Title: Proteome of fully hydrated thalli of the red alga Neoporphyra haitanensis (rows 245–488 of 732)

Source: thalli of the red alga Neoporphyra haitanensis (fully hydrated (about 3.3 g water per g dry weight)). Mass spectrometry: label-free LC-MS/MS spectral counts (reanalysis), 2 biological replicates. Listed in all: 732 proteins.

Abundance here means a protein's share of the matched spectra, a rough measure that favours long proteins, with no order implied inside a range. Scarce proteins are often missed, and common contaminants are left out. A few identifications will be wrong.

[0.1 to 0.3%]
symbol	accession	protein name
accA	M9PQR2	Acetyl-coenzyme A carboxylase carboxyl transferase subunit alpha
H2ELY4	H2ELY4	40S ribosomal protein S15a
I4F81_000068	A0ACC3BIW6	Uncharacterized protein
I4F81_000078	A0ACC3BHV4	Uncharacterized protein
I4F81_000155	A0ACC3BJ40	Uncharacterized protein
I4F81_000204	A0ACC3BI88	Uncharacterized protein
I4F81_000603	A0ACC3BJ39	Uncharacterized protein
I4F81_000607	A0ACC3BJ97	Uncharacterized protein
I4F81_000807	A0ACC3BJS5	Uncharacterized protein
I4F81_001143	A0ACC3BKU8	Uncharacterized protein
I4F81_001160	A0ACC3BKR5	Uncharacterized protein
I4F81_001209	A0ACC3BL05	Uncharacterized protein
I4F81_002829	A0ACC3BR67	Uncharacterized protein
I4F81_002912	A0ACC3BRV4	Uncharacterized protein
I4F81_002949	A0ACC3BRK1	Uncharacterized protein
I4F81_003251	A0ACC3BRW9	Uncharacterized protein
I4F81_003438	A0ACC3BTH2	Uncharacterized protein
I4F81_003449	A0ACC3BTD1	Uncharacterized protein
I4F81_003829	A0ACC3BU13	Uncharacterized protein
I4F81_004530	A0ACC3BW64	Uncharacterized protein
I4F81_004904	A0ACC3BWR3	Uncharacterized protein
I4F81_005190	A0ACC3BXJ3	Uncharacterized protein
I4F81_005393	A0ACC3BYP7	Uncharacterized protein
I4F81_005447	A0ACC3BYQ8	Uncharacterized protein
I4F81_006008	A0ACC3C032	Uncharacterized protein
I4F81_006455	A0ACC3C158	Uncharacterized protein
I4F81_006518	A0ACC3C1X4	Uncharacterized protein
I4F81_006576	A0ACC3C1L5	Uncharacterized protein
I4F81_007017	A0ACC3C419	Uncharacterized protein
I4F81_008218	A0ACC3C6T5	Uncharacterized protein
I4F81_008470	A0ACC3C7U9	Uncharacterized protein
I4F81_008494	A0ACC3C7D0	Uncharacterized protein
I4F81_008503	A0ACC3C730	Uncharacterized protein
I4F81_008640	A0ACC3C812	Uncharacterized protein
I4F81_008753	A0ACC3C8N7	Uncharacterized protein
I4F81_009395	A0ACC3CAR8	Uncharacterized protein
I4F81_009579	A0ACC3CAV0	Uncharacterized protein
I4F81_009915	A0ACC3CC75	Uncharacterized protein
I4F81_010250	A0ACC3CC44	Uncharacterized protein
I4F81_010283	A0ACC3CD80	Uncharacterized protein
I4F81_010761	A0ACC3CDX1	Uncharacterized protein
I4F81_011422	A0ACC3CG87	Uncharacterized protein
I4F81_012434	A0ACC3CIG6	Uncharacterized protein
I4F81_012608	A0ACC3CJK3	Uncharacterized protein
I4F81_012801	A0ACC3CK76	Uncharacterized protein
NiR	A0AAT9H848	Ferredoxin--nitrite reductase, chloroplastic
pbsA	M9PR65	Heme oxygenase
psaE	M9PQQ3	Photosystem I reaction center subunit IV
rps10	M9PR69	Small ribosomal subunit protein uS10c
rps11	M9PRS5	Small ribosomal subunit protein uS11c
rps5	M9PS08	Small ribosomal subunit protein uS5c
W0I5T2	W0I5T2	Heat shock protein 90-1

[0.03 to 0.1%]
gene	protein id	name
A0A0A7TWF0	A0A0A7TWF0	CCT-beta
A0A0U4DL15	A0A0U4DL15	3-dehydroquinate synthase/O-methyltransferase fusion protein
A0A0Y0ITA6	A0A0Y0ITA6	Caspase-like protein
A0A1J0I8V0	A0A1J0I8V0	UDP-glucose--hexose-1-phosphate uridylyltransferase
accB	M9PS05	Biotin carboxyl carrier protein of acetyl-CoA carboxylase
AMPD	E3WH53	AMP deaminase
glnB	M9PRR2	Nitrogen regulatory protein PII
I4F81_000062	A0ACC3BHT7	Uncharacterized protein
I4F81_000079	A0ACC3BHV6	Uncharacterized protein
I4F81_000088	A0ACC3BI90	Uncharacterized protein
I4F81_000181	A0ACC3BI44	Uncharacterized protein
I4F81_000303	A0ACC3BJE9	Uncharacterized protein
I4F81_000318	A0ACC3BJG2	Uncharacterized protein
I4F81_000446	A0ACC3BK11	Uncharacterized protein
I4F81_000498	A0ACC3BIV8	Uncharacterized protein
I4F81_000527	A0ACC3BJZ7	Uncharacterized protein
I4F81_000533	A0ACC3BJH9	Uncharacterized protein
I4F81_000600	A0ACC3BJ73	Uncharacterized protein
I4F81_000615	A0ACC3BJ86	Uncharacterized protein
I4F81_000665	A0ACC3BKN2	Uncharacterized protein
I4F81_000739	A0ACC3BKV1	Uncharacterized protein
I4F81_000752	A0ACC3BJI2	Uncharacterized protein
I4F81_000831	A0ACC3BJT6	Uncharacterized protein
I4F81_001068	A0ACC3BLU4	Uncharacterized protein
I4F81_001090	A0ACC3BL97	Uncharacterized protein
I4F81_001119	A0ACC3BL26	Uncharacterized protein
I4F81_001305	A0ACC3BL68	Uncharacterized protein
I4F81_001410	A0ACC3BLI4	Uncharacterized protein
I4F81_001487	A0ACC3BLV0	Uncharacterized protein
I4F81_001502	A0ACC3BMT7	Uncharacterized protein
I4F81_001567	A0ACC3BM29	Uncharacterized protein
I4F81_001592	A0ACC3BN27	Uncharacterized protein
I4F81_001593	A0ACC3BLX7	Uncharacterized protein
I4F81_001906	A0ACC3BMU9	Uncharacterized protein
I4F81_001935	A0ACC3BP12	Uncharacterized protein
I4F81_001971	A0ACC3BN95	Uncharacterized protein
I4F81_002106	A0ACC3BP45	Uncharacterized protein
I4F81_002278	A0ACC3BNW6	Uncharacterized protein
I4F81_002451	A0ACC3BQG2	Uncharacterized protein
I4F81_002567	A0ACC3BPY5	Uncharacterized protein
I4F81_002568	A0ACC3BQH6	Uncharacterized protein
I4F81_002570	A0ACC3BQU1	Uncharacterized protein
I4F81_002660	A0ACC3BQ44	Uncharacterized protein
I4F81_002723	A0ACC3BQ75	Uncharacterized protein
I4F81_002814	A0ACC3BR54	Uncharacterized protein
I4F81_003281	A0ACC3BS65	Uncharacterized protein
I4F81_003350	A0ACC3BS89	Uncharacterized protein
I4F81_003582	A0ACC3BTF6	Uncharacterized protein
I4F81_003668	A0ACC3BTQ0	Uncharacterized protein
I4F81_003840	A0ACC3BTA2	Uncharacterized protein
I4F81_003857	A0ACC3BUN7	Uncharacterized protein
I4F81_004105	A0ACC3BV07	Uncharacterized protein
I4F81_004152	A0ACC3BUG7	Uncharacterized protein
I4F81_004203	A0ACC3BVX3	Uncharacterized protein
I4F81_004233	A0ACC3BUU5	Uncharacterized protein
I4F81_004241	A0ACC3BUM6	Uncharacterized protein
I4F81_004308	A0ACC3BUZ6	Uncharacterized protein
I4F81_004335	A0ACC3BUM4	Uncharacterized protein
I4F81_004393	A0ACC3BW55	Uncharacterized protein
I4F81_004446	A0ACC3BWF7	Uncharacterized protein
I4F81_004474	A0ACC3BW26	Uncharacterized protein
I4F81_004513	A0ACC3BWT6	Uncharacterized protein
I4F81_004599	A0ACC3BWQ8	Uncharacterized protein
I4F81_004665	A0ACC3BWL1	Uncharacterized protein
I4F81_004686	A0ACC3BW14	Uncharacterized protein
I4F81_004754	A0ACC3BWU8	Uncharacterized protein
I4F81_004805	A0ACC3BWC3	Uncharacterized protein
I4F81_004826	A0ACC3BWI9	Uncharacterized protein
I4F81_004869	A0ACC3BX32	Uncharacterized protein
I4F81_004965	A0ACC3BXH9	Uncharacterized protein
I4F81_005084	A0ACC3BWU5	Uncharacterized protein
I4F81_005124	A0ACC3BXY6	Uncharacterized protein
I4F81_005209	A0ACC3BYS5	Uncharacterized protein
I4F81_005240	A0ACC3BXP8	Uncharacterized protein
I4F81_005246	A0ACC3BYJ8	Uncharacterized protein
I4F81_005570	A0ACC3BYQ3	Uncharacterized protein
I4F81_005572	A0ACC3BZM5	Uncharacterized protein
I4F81_005580	A0ACC3BZ38	Uncharacterized protein
I4F81_005694	A0ACC3BYZ2	Uncharacterized protein
I4F81_005723	A0ACC3BYQ4	Uncharacterized protein
I4F81_005766	A0ACC3BZ28	Uncharacterized protein
I4F81_005778	A0ACC3C092	Uncharacterized protein
I4F81_005787	A0ACC3BZE2	Uncharacterized protein
I4F81_005938	A0ACC3C0Q2	Uncharacterized protein
I4F81_005970	A0ACC3BZW3	Uncharacterized protein
I4F81_006009	A0ACC3C0H6	Uncharacterized protein
I4F81_006039	A0ACC3C0K0	Uncharacterized protein
I4F81_006046	A0ACC3BZM7	Uncharacterized protein
I4F81_006128	A0ACC3C0U6	Uncharacterized protein
I4F81_006229	A0ACC3C100	Uncharacterized protein
I4F81_006292	A0ACC3C0W0	Uncharacterized protein
I4F81_006401	A0ACC3C211	Uncharacterized protein
I4F81_006535	A0ACC3C292	Uncharacterized protein
I4F81_006745	A0ACC3C1X2	Uncharacterized protein
I4F81_006759	A0ACC3C255	Uncharacterized protein
I4F81_006778	A0ACC3C366	Uncharacterized protein
I4F81_006802	A0ACC3C311	Uncharacterized protein
I4F81_006861	A0ACC3C365	Uncharacterized protein
I4F81_006962	A0ACC3C373	Uncharacterized protein
I4F81_007068	A0ACC3C3Y6	Uncharacterized protein
I4F81_007069	A0ACC3C3R5	Uncharacterized protein
I4F81_007180	A0ACC3C4G1	Uncharacterized protein
I4F81_007243	A0ACC3C421	Uncharacterized protein
I4F81_007292	A0ACC3C4F6	Uncharacterized protein
I4F81_007393	A0ACC3C3H7	Uncharacterized protein
I4F81_007402	A0ACC3C422	Uncharacterized protein
I4F81_007564	A0ACC3C4E2	Uncharacterized protein
I4F81_007946	A0ACC3C5Y5	Uncharacterized protein
I4F81_008004	A0ACC3C6T6	Uncharacterized protein
I4F81_008086	A0ACC3C6E2	Uncharacterized protein
I4F81_008233	A0ACC3C7D3	Uncharacterized protein
I4F81_008256	A0ACC3C7L9	Uncharacterized protein
I4F81_008259	A0ACC3C6Z7	Uncharacterized protein
I4F81_008459	A0ACC3C6Y7	Uncharacterized protein
I4F81_008511	A0ACC3C7B1	Uncharacterized protein
I4F81_008654	A0ACC3C746	Uncharacterized protein
I4F81_008704	A0ACC3C8A5	Uncharacterized protein
I4F81_008770	A0ACC3C7Q0	Uncharacterized protein
I4F81_008844	A0ACC3C867	Uncharacterized protein
I4F81_008848	A0ACC3C984	Uncharacterized protein
I4F81_008869	A0ACC3C8T5	Uncharacterized protein
I4F81_008887	A0ACC3C999	Uncharacterized protein
I4F81_008900	A0ACC3C8E7	Uncharacterized protein
I4F81_008920	A0ACC3C839	Uncharacterized protein
I4F81_009017	A0ACC3C979	Uncharacterized protein
I4F81_009019	A0ACC3C939	Uncharacterized protein
I4F81_009027	A0ACC3C9U0	Uncharacterized protein
I4F81_009048	A0ACC3C9Q3	Uncharacterized protein
I4F81_009069	A0ACC3C9V5	Uncharacterized protein
I4F81_009158	A0ACC3C8Y9	Uncharacterized protein
I4F81_009159	A0ACC3C8M5	Uncharacterized protein
I4F81_009187	A0ACC3C8Q6	Uncharacterized protein
I4F81_009234	A0ACC3C8V2	Uncharacterized protein
I4F81_009470	A0ACC3C9J2	Uncharacterized protein
I4F81_009488	A0ACC3CB32	Uncharacterized protein
I4F81_009620	A0ACC3CBF9	Uncharacterized protein
I4F81_009712	A0ACC3CAT4	Uncharacterized protein
I4F81_009833	A0ACC3CBG8	Uncharacterized protein
I4F81_009910	A0ACC3CC32	Uncharacterized protein
I4F81_010022	A0ACC3CC38	Uncharacterized protein
I4F81_010131	A0ACC3CCB2	Uncharacterized protein
I4F81_010187	A0ACC3CBW6	Uncharacterized protein
I4F81_010330	A0ACC3CCD9	Uncharacterized protein
I4F81_010459	A0ACC3CCR1	Uncharacterized protein
I4F81_010554	A0ACC3CD92	Uncharacterized protein
I4F81_010588	A0ACC3CE24	Uncharacterized protein
I4F81_010684	A0ACC3CDZ8	Uncharacterized protein
I4F81_010742	A0ACC3CD97	Uncharacterized protein
I4F81_010875	A0ACC3CF38	Uncharacterized protein
I4F81_010924	A0ACC3CF97	Uncharacterized protein
I4F81_010937	A0ACC3CED5	Uncharacterized protein
I4F81_011076	A0ACC3CEI0	Uncharacterized protein
I4F81_011210	A0ACC3CEW9	Uncharacterized protein
I4F81_011237	A0ACC3CFW6	Uncharacterized protein
I4F81_011262	A0ACC3CFS3	Uncharacterized protein
I4F81_011274	A0ACC3CG85	Uncharacterized protein
I4F81_011314	A0ACC3CF73	Uncharacterized protein
I4F81_011484	A0ACC3CFN3	Uncharacterized protein
I4F81_011507	A0ACC3CFN5	Uncharacterized protein
I4F81_011536	A0ACC3CFV5	Uncharacterized protein
I4F81_011538	A0ACC3CFM5	Uncharacterized protein
I4F81_011575	A0ACC3CG78	Uncharacterized protein
I4F81_011733	A0ACC3CG36	Uncharacterized protein
I4F81_011927	A0ACC3CI49	Uncharacterized protein
I4F81_012022	A0ACC3CIK5	Uncharacterized protein
I4F81_012068	A0ACC3CHB7	Uncharacterized protein
I4F81_012135	A0ACC3CHT5	Uncharacterized protein
I4F81_012246	A0ACC3CIK8	Uncharacterized protein
I4F81_012513	A0ACC3CJB6	Uncharacterized protein
I4F81_012723	A0ACC3CK20	Uncharacterized protein
I4F81_012731	A0ACC3CJH5	Uncharacterized protein
I4F81_012735	A0ACC3CK42	Uncharacterized protein
ilvH	Q1XDQ7	Acetolactate synthase small subunit
J9V789	J9V789	Light-harvesting protein
K7WG90	K7WG90	Cu-Zn superoxide dismutase
NyBiP1	A0AA86J4Q4	Endoplasmic reticulum-localizing HSP70 protein
odpA	M9PQP1	Pyruvate dehydrogenase E1 component subunit alpha
petB	Q1XDE6	Cytochrome b6
psaF	Q1XDU4	Photosystem I reaction center subunit III
rpl1	M9PRT8	Large ribosomal subunit protein uL1c
rpl13	M9PQP6	Large ribosomal subunit protein uL13c
rpl18	M9PRS6	Large ribosomal subunit protein uL18c
rpl19	M9PQQ4	Large ribosomal subunit protein bL19c
rpl21	M9PRZ0	Large ribosomal subunit protein bL21c
rpl23	Q1XDH6	Large ribosomal subunit protein uL23c
rpl4	M9PS11	Large ribosomal subunit protein uL4c
rps13	M9PQY9	Small ribosomal subunit protein uS13c
rps19	M9PQZ6	Small ribosomal subunit protein uS19c
rps4	Q1XDR8	Small ribosomal subunit protein uS4c
rps6	M9PR07	Small ribosomal subunit protein bS6c
rps8	M9PR76	Small ribosomal subunit protein uS8c
T1UNU8	T1UNU8	glycerol kinase